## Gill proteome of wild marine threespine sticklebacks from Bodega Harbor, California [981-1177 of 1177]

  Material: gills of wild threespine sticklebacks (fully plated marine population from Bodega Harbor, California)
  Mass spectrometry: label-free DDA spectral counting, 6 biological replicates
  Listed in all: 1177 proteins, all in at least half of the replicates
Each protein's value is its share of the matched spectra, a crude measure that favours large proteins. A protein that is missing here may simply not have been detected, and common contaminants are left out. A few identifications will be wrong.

| rank | gene or accession | description | amount (ppm) | found in |
| --- | --- | --- | --- | --- |
| 981 | G3PXS1 | tRNA methyltransferase 112 homolog | 120 | 5/6 |
| 982 | G3PKB5 | Sodium/potassium-transporting ATPase subunit beta 233 | 120 | 5/6 |
| 983 | G3PH23 | Nucleobindin-1 | 120 | 5/6 |
| 984 | G3NWG9 | Histone H1 | 120 | 3/6 |
| 985 | G3P5E9 | Cysteine and glycine-rich protein 1 | 120 | 3/6 |
| 986 | G3PRV2 | Integrin alpha-6 | 120 | 3/6 |
| 987 | G3P8V7 | UPF0556 protein C19orf10 homolog | 120 | 4/6 |
| 988 | IMPDH | Inosine-5`-monophosphate dehydrogenase | 120 | 4/6 |
| 989 | G3PSE6 | Myc box-dependent-interacting protein 1 | 120 | 4/6 |
| 990 | G3NIG2 | 40S ribosomal protein S23 | 120 | 4/6 |
| 991 | G3Q616 | Probable ATP-dependent RNA helicase DDX17 | 120 | 4/6 |
| 992 | G3N853 | Proteasome subunit beta | 120 | 4/6 |
| 993 | G3PXD7 | Uncharacterized protein | 120 | 4/6 |
| 994 | G3PAN6 | Fructose-bisphosphate aldolase (EC 4.1.2.13) | 120 | 5/6 |
| 995 | G3PPX6 | Radixin | 120 | 5/6 |
| 996 | G3PT51 | Lysyl-tRNA synthetase | 120 | 5/6 |
| 997 | G3NUG1 | UPF0160 protein MYG1 | 120 | 5/6 |
| 998 | G3NRF1 | Catenin beta 1 | 120 | 5/6 |
| 999 | G3PET7 | Legumain / Cysteine protease 1 | 120 | 5/6 |
| 1000 | G3N9Z7 | SAM domain and HD domain-containing protein 1 | 120 | 5/6 |
| 1001 | G3NZD4 | EGF-containing fibulin-like extracellular matrix protein 1 | 120 | 5/6 |
| 1002 | G3Q4W5 | Complement C3 | 120 | 4/6 |
| 1003 | G3PFG5 | Methylmalonyl-CoA mutase | 120 | 4/6 |
| 1004 | G3PYV4 | Integrin beta-like protein | 120 | 4/6 |
| 1005 | G3PQB1 | C3H1-type domain-containing protein | 120 | 4/6 |
| 1006 | G3N405 | Cytochrome c oxidase subunit 6C | 120 | 4/6 |
| 1007 | G3PAK7 | PDZ and LIM domain protein 2 | 120 | 4/6 |
| 1008 | EHD2 | EH domain-containing protein 2 | 120 | 4/6 |
| 1009 | G3NAS7 | Ubiquitin carboxyl-terminal hydrolase isozyme L3 | 120 | 4/6 |
| 1010 | G3Q1V3 | Plasma protease C1 inhibitor | 110 | 4/6 |
| 1011 | G3NZ50 | Sideroflexin-1 | 110 | 4/6 |
| 1012 | G3NS97 | Tight junction protein ZO-1 | 110 | 4/6 |
| 1013 | G3PI33 | NAD-dependent deacetylase sirtuin-5 | 110 | 4/6 |
| 1014 | G3PNR6 | Cathepsin L1 | 110 | 4/6 |
| 1015 | G3PBS8 | Ubiquitin-conjugating enzyme E2 variant 1 | 110 | 4/6 |
| 1016 | G3Q4H0 | Complement C3 | 110 | 4/6 |
| 1017 | EIF3D | Eukaryotic translation initiation factor 3 subunit D | 110 | 4/6 |
| 1018 | G3PT17 | Proteasome non-ATPase regulatory subunit 13 | 110 | 4/6 |
| 1019 | G3NPI2 | Phosphatidylinositol transfer protein beta isoform | 110 | 3/6 |
| 1020 | G3PPY2 | Glycerol-3-phosphate dehydrogenase | 92 | 4/6 |
| 1021 | G3PRW2 | Transcription factor A | 92 | 4/6 |
| 1022 | G3PW79 | Endothelial differentiation-related factor 1 homolog / EDF1 | 92 | 4/6 |
| 1023 | G3PBY1 | Uncharacterized protein | 91 | 3/6 |
| 1024 | G3Q6D2 | NADH dehydrogenase [ubiquinone] 1 alpha subcomplex subunit 5 | 91 | 3/6 |
| 1025 | G3PNB9 | Myosin 13 heavy chain | 91 | 3/6 |
| 1026 | G3P0M8 | Digestive cysteine proteinase 1 | 90 | 4/6 |
| 1027 | G3N4H5 | Proteasome subunit beta | 90 | 4/6 |
| 1028 | G3NFV5 | Poly(rC)-binding protein 2 | 90 | 4/6 |
| 1029 | G3P3L5 | Elongation factor Tu GTP binding domain containing 2 | 90 | 3/6 |
| 1030 | G3NPB4 | 14-3-3 protein epsilon | 90 | 4/6 |
| 1031 | GFUS | GDP-L-fucose synthase | 90 | 4/6 |
| 1032 | G3N6N0 | 40S ribosomal protein S26 | 90 | 4/6 |
| 1033 | G3NRL8 | Insulin-like growth factor 2 mRNA binding protein 2a | 90 | 4/6 |
| 1034 | G3NWR9 | Stathmin | 90 | 4/6 |
| 1035 | G3NWK6 | Regulator of chromosome condensation | 90 | 4/6 |
| 1036 | G3Q8A9 | Calpain-9 | 90 | 4/6 |
| 1037 | G3NYZ2 | Interferon-induced protein 44 / Microtubule-associated protein 44 | 90 | 4/6 |
| 1038 | G3PZQ4 | Alpha-galactosidase A | 90 | 4/6 |
| 1039 | G3Q6X1 | Small ubiquitin-related modifier 2 | 90 | 3/6 |
| 1040 | G3PRW1 | Calcium-binding carrier protein Aralar1 | 89 | 4/6 |
| 1041 | G3PZB5 | Acidic leucine-rich nuclear phosphoprotein 32B | 89 | 4/6 |
| 1042 | G3P9W0 | Alpha-2-antiplasmin | 89 | 4/6 |
| 1043 | G3NDR8 | Palmitoyl-protein thioesterase 1 | 89 | 4/6 |
| 1044 | G3PHN3 | Septin-7 | 89 | 4/6 |
| 1045 | G3NKG7 | Syntenin-1 | 89 | 4/6 |
| 1046 | G3PET4 | TAR DNA-binding protein 43 | 89 | 4/6 |
| 1047 | G3Q6Q8 | ATP-dependent RNA helicase DDX39A | 89 | 4/6 |
| 1048 | G3N8A0 | Serine/threonine-protein phosphatase | 89 | 4/6 |
| 1049 | G3PSC8 | Eukaryotic translation initiation factor 3 subunit J-A | 89 | 4/6 |
| 1050 | G3N4D6 | BOLA class I histocompatibility antigen alpha chain BL3-7 | 89 | 3/6 |
| 1051 | G3PAM5 | Epidermal growth factor receptor substrate 15 | 89 | 3/6 |
| 1052 | G3NQQ4 | Proteasome subunit alpha type | 89 | 3/6 |
| 1053 | G3NJM9 | Caldesmon 1 | 89 | 4/6 |
| 1054 | G3P856 | Laminin subunit alpha-5 | 89 | 4/6 |
| 1055 | G3QA93 | Adenylosuccinate synthetase | 88 | 4/6 |
| 1056 | G3NW51 | Polymerase delta-interacting protein 3 | 88 | 4/6 |
| 1057 | MLKL | Mixed lineage kinase domain-like protein | 88 | 4/6 |
| 1058 | G3Q9L0 | Hypoxia up-regulated protein 1 | 88 | 4/6 |
| 1059 | G3PRN9 | BTB/POZ domain-containing protein KCTD12 | 88 | 4/6 |
| 1060 | G3PN76 | UDP-N-acetylhexosamine pyrophosphorylase | 88 | 4/6 |
| 1061 | G3NM92 | X-ray repair cross-complementing protein 5 | 88 | 4/6 |
| 1062 | G3PY72 | Annexin A4 | 88 | 4/6 |
| 1063 | G3NTI9 | Caspase 7 | 88 | 4/6 |
| 1064 | G3NHQ7 | Tubulin alpha chain | 88 | 4/6 |
| 1065 | G3N5M8 | SWI/SNF-related matrix-associated actin-dependent regulator of chromatin subfamily E member 1 | 87 | 4/6 |
| 1066 | G3N6Q1 | ADP-Ribosyltransferase / T-cell ecto-ADP-ribosyltransferase | 87 | 4/6 |
| 1067 | G3NCW7 | Mitochondrial import receptor subunit TOM40 homolog | 87 | 4/6 |
| 1068 | G3PHA9 | Eukaryotic translation initiation factor 4C | 87 | 4/6 |
| 1069 | G3NBG8 | Tubulin beta-5 chain | 87 | 4/6 |
| 1070 | G3P6H8 | Caspase 1 / Interleukin 1 beta convertase | 87 | 3/6 |
| 1071 | G3Q719 | Coronin 1B | 87 | 3/6 |
| 1072 | G3NJ11 | 60S ribosomal protein L6 | 87 | 4/6 |
| 1073 | G3NWW5 | Sulfotransferase 1C1 | 87 | 4/6 |
| 1074 | G3PW55 | UV excision repair protein RAD23 homolog B | 87 | 4/6 |
| 1075 | G3P1Y0 | Septin-4 | 87 | 4/6 |
| 1076 | G3Q3S9 | Proteasome subunit beta type | 86 | 4/6 |
| 1077 | G3N7J5 | Methylosome protein 50 | 86 | 4/6 |
| 1078 | G3NSD2 | ATP-citrate synthase | 86 | 3/6 |
| 1079 | G3NB56 | Sodium/potassium-transporting ATPase subunit alpha | 86 | 3/6 |
| 1080 | A1XF90 | Cartilage acidic protein 2 | 86 | 3/6 |
| 1081 | G3PBW2 | Dynamin N-terminal domain-containing protein | 86 | 3/6 |
| 1082 | G3NU32 | Vinculin | 86 | 3/6 |
| 1083 | G3Q700 | Proteasome AAA-ATPase subunit RPT1 | 86 | 3/6 |
| 1084 | G3PYB9 | Ubiquitin carboxyl-terminal hydrolase isozyme L1 | 86 | 4/6 |
| 1085 | G3NQM9 | cAMP-dependent protein kinase regulatory subunit type II alpha | 86 | 4/6 |
| 1086 | G3NEN5 | Glutaminyl-tRNA synthetase | 86 | 4/6 |
| 1087 | G3PJ22 | Phosphoacetylglucosamine mutase | 85 | 3/6 |
| 1088 | G3NHF9 | Transforming protein RhoA | 85 | 3/6 |
| 1089 | G3PWM0 | Vesicle-associated membrane protein-associated protein A | 84 | 3/6 |
| 1090 | G3Q8E3 | Staphylococcal nuclease domain-containing protein 1 | 63 | 3/6 |
| 1091 | SUCLG2 | Succinyl-CoA ligase | 63 | 3/6 |
| 1092 | G3NWF1 | Chloride intracellular channel protein 4 | 63 | 3/6 |
| 1093 | G3P976 | Bactericidal permeability-increasing protein | 63 | 3/6 |
| 1094 | G3NRD8 | Ferritin liver middle subunit | 63 | 3/6 |
| 1095 | G3P5E2 | Tubulin-folding cofactor B | 61 | 3/6 |
| 1096 | G3Q975 | NADH dehydrogenase [ubiquinone] iron-sulfur protein 2, mitochondrial | 61 | 3/6 |
| 1097 | G3Q4T1 | WASP like actin nucleation promoting factor b | 61 | 3/6 |
| 1098 | G3P544 | Anion exchange protein | 61 | 3/6 |
| 1099 | G3NJM6 | Troponin C | 61 | 3/6 |
| 1100 | G3NSV9 | Synaptic vesicle membrane protein VAT-1 homolog | 61 | 3/6 |
| 1101 | G3NY30 | Fibronectin | 61 | 3/6 |
| 1102 | G3PZ83 | Troponin T | 61 | 3/6 |
| 1103 | G3N5L0 | Peroxisomal trans-2-enoyl-CoA reductase | 61 | 3/6 |
| 1104 | G3NH30 | Collagen alpha-6 type IV chain | 61 | 3/6 |
| 1105 | G3Q1C4 | 3-hydroxybutyrate dehydrogenase type 2 | 60 | 3/6 |
| 1106 | G3NDA4 | Mitotic checkpoint protein BUB3 | 60 | 3/6 |
| 1107 | G3PUT5 | Non-specific lipid-transfer protein | 60 | 3/6 |
| 1108 | G3Q933 | RNA-binding protein 4B | 60 | 3/6 |
| 1109 | G3PY18 | Small ribosomal subunit protein eS17 | 60 | 3/6 |
| 1110 | G3Q780 | RNA-binding protein with multiple splicing | 60 | 3/6 |
| 1111 | G3PZB6 | Uncharacterized protein | 60 | 3/6 |
| 1112 | G3NAN9 | LIM domain only protein 7 | 60 | 3/6 |
| 1113 | G3Q089 | Kinesin-1 heavy chain | 60 | 3/6 |
| 1114 | G3NFV4 | Heterogeneous nuclear ribonucleoprotein R | 60 | 3/6 |
| 1115 | G3N7Z5 | ATPase family AAA domain containing 3A | 60 | 3/6 |
| 1116 | G3P7K2 | Heterogeneous nuclear ribonucleoprotein M | 60 | 3/6 |
| 1117 | G3PII2 | Selenide water dikinase 2 | 60 | 3/6 |
| 1118 | G3N519 | Bcl-2-like protein 15 | 59 | 3/6 |
| 1119 | G3NAQ0 | Copine 3 | 59 | 3/6 |
| 1120 | G3P086 | Troponin | 59 | 3/6 |
| 1121 | G3PWB1 | Peptidyl-prolyl cis-trans isomerase NIMA-interacting 1 | 59 | 3/6 |
| 1122 | G3PQQ8 | Pirin | 59 | 3/6 |
| 1123 | UBL4A | Ubiquitin-like protein 4A | 59 | 3/6 |
| 1124 | G3PG37 | ADP-ribosylation factor 4 | 59 | 3/6 |
| 1125 | G3NLQ9 | Aconitate hydratase, mitochondrial | 59 | 3/6 |
| 1126 | G3NEV3 | Myosin 13 heavy chain | 59 | 3/6 |
| 1127 | G3N3Z8 | Dynein light chain roadblock-type 1 | 59 | 3/6 |
| 1128 | G3N8Q3 | Tropomyosin alpha-3 chain | 58 | 3/6 |
| 1129 | G3PWE9 | Pyruvate kinase | 58 | 3/6 |
| 1130 | G3PTU9 | Programmed cell death protein 5 | 58 | 3/6 |
| 1131 | G3Q6H7 | Beta-2-microglobulin | 58 | 3/6 |
| 1132 | G3NH71 | 60S ribosomal protein L35 | 58 | 3/6 |
| 1133 | G3NUY7 | Apoptosis inhibitor 5 | 58 | 3/6 |
| 1134 | G3P5Y4 | Ubiquitin carboxyl-terminal hydrolase | 58 | 3/6 |
| 1135 | G3PAD9 | Vacuolar protein sorting-associated protein 4B | 58 | 3/6 |
| 1136 | G3PZL5 | Caspase 6 | 58 | 3/6 |
| 1137 | G3PAV0 | Uncharacterized protein | 58 | 3/6 |
| 1138 | G3NY18 | Epididymal secretory protein E1 | 58 | 3/6 |
| 1139 | G3NFY8 | V-type proton ATPase catalytic subunit A | 58 | 3/6 |
| 1140 | G3P767 | Sorting nexin-9 | 58 | 3/6 |
| 1141 | G3PSF8 | Desmin | 58 | 3/6 |
| 1142 | G3PW56 | Aspartylglucosaminidase | 58 | 3/6 |
| 1143 | G3P0G5 | Cytosolic 5'-nucleotidase 1A | 58 | 3/6 |
| 1144 | G3NB94 | DNA-dependent protein kinase catalytic subunit | 58 | 3/6 |
| 1145 | G3NSA9 | Leiomodin-1 | 58 | 3/6 |
| 1146 | G3P002 | Adenylosuccinate lyase | 57 | 3/6 |
| 1147 | G3N508 | Myosin light chain kinase smooth muscle | 57 | 3/6 |
| 1148 | RTCB | tRNA-splicing ligase RtcB homolog | 57 | 3/6 |
| 1149 | G3PFE4 | Apoptosis-associated speck-like protein containing a CARD | 57 | 3/6 |
| 1150 | G3QBM8 | Complement factor B | 57 | 3/6 |
| 1151 | G3NBF5 | Collagen alpha-1 type XI chain | 57 | 3/6 |
| 1152 | G3PFA2 | Serine/arginine-rich splicing factor 7 | 57 | 3/6 |
| 1153 | G3NK74 | Eukaryotic peptide chain release factor GTP-binding subunit ERF3A | 57 | 3/6 |
| 1154 | G3P652 | Proteasome subunit beta type | 57 | 3/6 |
| 1155 | G3NQ43 | RNA-binding protein with serine-rich domain 1 | 57 | 3/6 |
| 1156 | G3PUX8 | Saccharopine dehydrogenase-like oxidoreductase | 57 | 3/6 |
| 1157 | G3NBW7 | Adenosine kinase | 56 | 3/6 |
| 1158 | G3QC90 | Drebrin | 56 | 3/6 |
| 1159 | G3NLM8 | Eukaryotic translation initiation factor 5 | 56 | 3/6 |
| 1160 | G3P538 | Cathepsin L | 56 | 3/6 |
| 1161 | G3Q1B8 | Complement C6 | 56 | 3/6 |
| 1162 | G3N569 | RLA class II histocompatibility antigen DP alpha-1 chain | 56 | 3/6 |
| 1163 | G3NUK8 | 2-amino-3-ketobutyrate coenzyme A ligase | 56 | 3/6 |
| 1164 | G3NLX9 | peptidylprolyl isomerase | 56 | 3/6 |
| 1165 | G3NRI7 | Mitochondrial peptide methionine sulfoxide reductase | 56 | 3/6 |
| 1166 | G3NWV8 | Zinc finger protein 576 / 345 | 56 | 3/6 |
| 1167 | G3N8M1 | Complement C3 | 56 | 3/6 |
| 1168 | G3PI22 | Bromodomain-containing protein 3 | 56 | 3/6 |
| 1169 | PAFAH1B1 | Lissencephaly-1 homolog | 56 | 3/6 |
| 1170 | G3NMP8 | Pre-mRNA-splicing factor SPF27 | 56 | 3/6 |
| 1171 | EIF3I | Eukaryotic translation initiation factor 3 subunit I | 56 | 3/6 |
| 1172 | G3NUX2 | Secretagogin | 56 | 3/6 |
| 1173 | COII | Cytochrome c oxidase subunit 2 | 56 | 3/6 |
| 1174 | G3PBT7 | Si:ch1073-126c3.2 | 56 | 3/6 |
| 1175 | RAE1 | mRNA export factor | 56 | 3/6 |
| 1176 | G3N721 | Macrosialin | 56 | 3/6 |
| 1177 | G3P893 | Glutathione peroxidase | 56 | 3/6 |